## RHTO_04708 Iron-containing alcohol dehydrogenase, Rhodotorula toruloides [M7XKX2]

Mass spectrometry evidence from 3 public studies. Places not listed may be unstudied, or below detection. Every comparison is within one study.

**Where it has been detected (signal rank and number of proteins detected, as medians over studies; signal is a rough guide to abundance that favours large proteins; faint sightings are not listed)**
• cultured cells [rank 1400 of 2800 (3 studies, 1300 to 1800)]

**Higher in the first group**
• 120 h stationary phase vs 48 h exponential phase — Rhodotorula toruloides cells grown on xylose in batch bioreactors — 1.8-fold (n=3)
• 168 h late stationary phase vs 48 h exponential phase — Rhodotorula toruloides cells grown on xylose in batch bioreactors — 1.8-fold (n=3)